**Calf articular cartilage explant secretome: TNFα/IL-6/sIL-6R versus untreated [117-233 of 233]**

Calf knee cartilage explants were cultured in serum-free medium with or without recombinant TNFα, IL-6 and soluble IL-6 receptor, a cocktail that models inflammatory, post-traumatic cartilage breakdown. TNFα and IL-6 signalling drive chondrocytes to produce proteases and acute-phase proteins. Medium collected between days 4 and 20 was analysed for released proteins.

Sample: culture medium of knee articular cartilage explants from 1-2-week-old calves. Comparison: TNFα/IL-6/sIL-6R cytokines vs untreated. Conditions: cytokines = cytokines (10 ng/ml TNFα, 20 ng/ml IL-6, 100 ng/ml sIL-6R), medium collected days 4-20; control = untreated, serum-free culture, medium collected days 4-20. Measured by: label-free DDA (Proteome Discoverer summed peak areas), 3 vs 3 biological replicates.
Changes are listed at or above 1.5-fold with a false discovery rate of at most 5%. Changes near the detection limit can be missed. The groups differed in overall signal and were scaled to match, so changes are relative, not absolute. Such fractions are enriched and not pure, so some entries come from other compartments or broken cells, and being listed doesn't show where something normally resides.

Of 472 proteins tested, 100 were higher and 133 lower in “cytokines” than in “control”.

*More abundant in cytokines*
- ADAMTSL4 ADAMTS like 4 [F1MXR3]: 3-fold, 3/3 agree
- LAMC1 Laminin subunit gamma 1 [F1MD77]: 2.9-fold, 3/3 agree
- HNRNPA3 Uncharacterized protein [E1BEG2]: 2.9-fold, 3/3 agree
- RACK1 Small ribosomal subunit protein RACK1 [P63243]: 2.8-fold, 3/3 agree
- HSP90AB1 Heat shock protein HSP 90-beta [G5E507]: 2.8-fold, 3/3 agree
- PGD 6-phosphogluconate dehydrogenase, decarboxylating [Q3ZCI4]: 2.8-fold, 3/3 agree
- PTGDS Prostaglandin-H2 D-isomerase [O02853]: 2.6-fold, 3/3 agree
- EEF1D Elongation factor 1-delta [A5D989]: 2.6-fold, 3/3 agree
- RPLP0 60S acidic ribosomal protein P0 [F1MDN4]: 2.5-fold, 3/3 agree
- VASN Uncharacterized protein [G3N0B6]: 2.5-fold, 3/3 agree
- MAP4 Microtubule-associated protein [F1MAZ3]: 2.4-fold, 3/3 agree
- LCN2 Lipocalin 2 [E1B6Z6]: 2.4-fold, 3/3 agree
- H2AZ1 Histone H2A.Z [P0C0S4]: 2.4-fold, 3/3 agree
- COL6A2 Collagen type VI alpha 2 chain [F1MKG2]: 2.3-fold, 3/3 agree
- TNFRSF6B TNF receptor superfamily member 6b [A6QPW7]: 2.3-fold, 3/3 agree
- CCDC80 CCDC80 protein [A5PKA3]: 2.2-fold, 3/3 agree
- HAPLN3 Hyaluronan and proteoglycan link protein 3 [F6QLF1]: 2.2-fold, 3/3 agree
- HSPA8 Heat shock cognate 71 kDa protein [P19120]: 2.2-fold, 3/3 agree
- THBS2 Thrombospondin-2 [F1N1W3]: 2.2-fold, 3/3 agree
- PLEC Plectin [E1BF59]: 2.2-fold, 3/3 agree
- PPIA Peptidyl-prolyl cis-trans isomerase A [P62935]: 2.1-fold, 3/3 agree
- CNPY2 Canopy 2 homolog (Zebrafish) [Q1LZ72]: 2.1-fold, 3/3 agree
- HSPE1 10 kDa heat shock protein, mitochondrial [P61603]: 2-fold, 3/3 agree
- PNP Purine nucleoside phosphorylase [P55859]: 2-fold, 3/3 agree
- PYGL Glycogen phosphorylase, liver form [Q0VCM4]: 2-fold, 3/3 agree
- LOC788457 Uncharacterized protein [A0A096P6K4]: 1.9-fold, 3/3 agree
- LOC786929 Large ribosomal subunit protein uL11 [F1MDX5]: 1.9-fold, 3/3 agree
- TUBA1D Tubulin alpha-1D chain [Q2HJ86]: 1.8-fold, 3/3 agree
- IGFBP5 Insulin-like growth factor-binding protein 5 [Q05717]: 1.8-fold, 3/3 agree
- LGALS1 Galectin-1 [P11116]: 1.8-fold, 3/3 agree
- HMGB1 High mobility group protein B1 [P10103]: 1.7-fold, 3/3 agree
- B2M Beta-2-microglobulin [P01888]: 1.7-fold, 3/3 agree
- HNRNPA2B1 Heterogeneous nuclear ribonucleoproteins A2/B1 [Q2HJ60]: 1.6-fold, 3/3 agree
- LASP1 LIM and SH3 domain protein 1 [Q3B7M5]: 1.6-fold, 3/3 agree
- LGALS3 Galectin [A6QLZ0]: 1.6-fold, 3/3 agree
- HSP90B1 Endoplasmin [Q95M18]: 1.6-fold, 3/3 agree
- LMNA Lamin A/C [F1MYG5]: 1.6-fold, 3/3 agree
- TNC Tenascin C [F1MRZ6]: 1.6-fold, 3/3 agree

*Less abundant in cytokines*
- PDGFRL Platelet-derived growth factor receptor-like protein [F1N1R6]: 3.4-fold, 3/3 agree
- PLXDC2 Plexin domain containing 2 [A0JN47]: 3.4-fold, 3/3 agree
- ERO1A ERO1-like protein alpha [A5PJN2]: 3.3-fold, 3/3 agree
- CHST11 Carbohydrate sulfotransferase [F1N663]: 3.3-fold, 3/3 agree
- GAS6 Growth arrest specific 6 [F1MZ40]: 3.3-fold, 3/3 agree
- LOXL2 Lysyl oxidase homolog 2 [A6H737]: 3.3-fold, 3/3 agree
- SERPINB1 Leukocyte elastase inhibitor [Q1JPB0]: 3.3-fold, 3/3 agree
- ABI3BP ABI family, member 3 (NESH) binding protein [A1L573]: 3.3-fold, 3/3 agree
- PLOD1 Procollagen-lysine,2-oxoglutarate 5-dioxygenase 1 [O77588]: 3.2-fold, 3/3 agree
- NUCB1 Nucleobindin-1 [Q0P569]: 3.2-fold, 3/3 agree
- SMOC2 Uncharacterized protein [F1N126]: 3.2-fold, 3/3 agree
- STC2 Stanniocalcin 2 [E1B8P3]: 3.1-fold, 3/3 agree
- SOD3 Superoxide dismutase [A3KLR9]: 3-fold, 3/3 agree
- PGLYRP1 Peptidoglycan recognition protein 1 [Q8SPP7]: 3-fold, 3/3 agree
- EFEMP2 EGF-containing fibulin-like extracellular matrix protein 2 [Q0IIG2]: 2.9-fold, 3/3 agree
- TIMP2 Metalloproteinase inhibitor 2 [F1N430]: 2.8-fold, 3/3 agree
- RPS20 Small ribosomal subunit protein uS10 [Q3ZBH8]: 2.8-fold, 3/3 agree
- BGN Biglycan [P21809]: 2.8-fold, 3/3 agree
- MMP2 Matrix metalloproteinase [F1MKH8]: 2.8-fold, 3/3 agree
- ENPP2 Autotaxin [A1A4K5]: 2.7-fold, 3/3 agree
- CHAD Chondroadherin [F1MYE4]: 2.7-fold, 3/3 agree
- EPYC Epiphycan [P79119]: 2.7-fold, 3/3 agree
- COL1A1 Collagen alpha-1(I) chain [P02453]: 2.7-fold, 3/3 agree
- CILP2 Cartilage intermediate layer protein 2 [E1BKL4]: 2.7-fold, 3/3 agree
- PXYLP1 2-phosphoxylose phosphatase 1 [F1MQB1]: 2.7-fold, 3/3 agree
- COL11A2 Collagen alpha-2(XI) chain [F1MRP6]: 2.6-fold, 3/3 agree
- LECT2 Leukocyte cell-derived chemotaxin-2 [O62644]: 2.6-fold, 3/3 agree
- P4HA2 Prolyl 4-hydroxylase subunit alpha 2 [G3N2F2]: 2.5-fold, 3/3 agree
- PRG4 Proteoglycan 4 [F1MDS0]: 2.5-fold, 3/3 agree
- PAM Peptidyl-glycine alpha-amidating monooxygenase [F1MZB4]: 2.4-fold, 3/3 agree
- IGFBP6 Insulin-like growth factor-binding protein 6 [F1MUK3]: 2.4-fold, 3/3 agree
- FRZB Secreted frizzled-related protein 3 [Q95117]: 2.4-fold, 3/3 agree
- DCN Decorin [P21793]: 2.4-fold, 3/3 agree
- THBS4 Thrombospondin-4 [Q3SWW8]: 2.4-fold, 3/3 agree
- RPS27A Ubiquitin-ribosomal protein eS31 fusion protein [P62992]: 2.4-fold, 3/3 agree
- ANXA1 Annexin [F1N650]: 2.3-fold, 3/3 agree
- RARRES2 Retinoic acid receptor responder protein 2 [Q29RS5]: 2.3-fold, 3/3 agree
- FBLN7 Fibulin 7 [F1MEW5]: 2.3-fold, 3/3 agree
- FMOD Fibromodulin [P13605]: 2.3-fold, 3/3 agree
- THBS1 Thrombospondin-1 [F1N3A1]: 2.3-fold, 3/3 agree
- PCOLCE Procollagen C-endopeptidase enhancer [Q2HJB6]: 2.3-fold, 3/3 agree
- ARF1 ADP-ribosylation factor 1 [P84080]: 2.3-fold, 3/3 agree
- NUDC Nuclear migration protein nudC [Q17QG2]: 2.3-fold, 3/3 agree
- APP Amyloid beta (A4) protein [Q08E54]: 2.2-fold, 3/3 agree
- CCL16 C-C motif chemokine [E1BIM2]: 2.2-fold, 3/3 agree
- OGN Mimecan [G3N088]: 2.2-fold, 3/3 agree
- LAMA4 Uncharacterized protein [F1MYX9]: 2.2-fold, 3/3 agree
- ANG2 ANG2 protein [A6H6X2]: 2.2-fold, 3/3 agree
- CLEC3B Tetranectin [Q2KIS7]: 2.2-fold, 3/3 agree
- LTBP4 Latent transforming growth factor beta binding protein 4 [G3MZT8]: 2.1-fold, 3/3 agree
- HPRT1 Hypoxanthine-guanine phosphoribosyltransferase [Q3SZ18]: 2.1-fold, 3/3 agree
- BRN Brain ribonuclease [P39873]: 2.1-fold, 3/3 agree
- LOXL3 Lysyl oxidase like 3 [E1BFC8]: 2.1-fold, 3/3 agree
- VIT Vitrin [F1MER4]: 2.1-fold, 3/3 agree
- PPIB Peptidyl-prolyl cis-trans isomerase B [P80311]: 2-fold, 3/3 agree
- GLG1 Golgi glycoprotein 1 [E1BDY3]: 2-fold, 3/3 agree
- QSOX1 Sulfhydryl oxidase [F1MM32]: 2-fold, 3/3 agree
- COMP Cartilage oligomeric matrix protein [P35445]: 2-fold, 3/3 agree
- NUCB2 Nucleobindin 2 [Q0IIH5]: 2-fold, 3/3 agree
- COL3A1 Collagen alpha-1(III) chain [F1MXS8]: 1.9-fold, 3/3 agree
- GSN Gelsolin [F1N1I6]: 1.9-fold, 3/3 agree
- SERPINE2 Serpin family E member 2 [F1MZX2]: 1.9-fold, 3/3 agree
- NAGA Alpha-N-acetylgalactosaminidase [Q1RMM9]: 1.9-fold, 3/3 agree
- VCAN Versican core protein [F1MZ85]: 1.9-fold, 3/3 agree
- MATN1 Matrilin-1 [E1BMV3]: 1.8-fold, 3/3 agree
- RNASE4 Ribonuclease 4 [P15467]: 1.8-fold, 3/3 agree
- COL12A1 Collagen alpha-1(XII) chain [F1N401]: 1.8-fold, 3/3 agree
- CLEC3A C-type lectin domain family 3 member A [Q28008]: 1.8-fold, 3/3 agree
- NID2 Nidogen 2 [F1MF97]: 1.8-fold, 3/3 agree
- CHADL Chondroadherin like [F1MCU5]: 1.7-fold, 3/3 agree
- ANG1 Angiogenin-1 [P10152]: 1.7-fold, 3/3 agree
- TIMP1 Metalloproteinase inhibitor 1 [P20414]: 1.7-fold, 3/3 agree
- FBLN1 Fibulin-1 [F1MYN5]: 1.7-fold, 3/3 agree
- MFI2 Melanotransferrin [E1BG25]: 1.6-fold, 3/3 agree
- HSPG2 Heparan sulfate proteoglycan 2 [F1MER7]: 1.6-fold, 3/3 agree
- FSTL1 Follistatin-related protein 1 [Q58D84]: 1.6-fold, 3/3 agree
- C1QA Complement C1q subcomponent subunit A [Q5E9E3]: 1.6-fold, 3/3 agree
- COL14A1 Collagen type XIV alpha 1 chain [E1BA17]: 1.5-fold, 3/3 agree
- SCUBE2 Signal peptide, CUB domain and EGF like domain containing 2 [F1N7F6]: 1.5-fold, 3/3 agree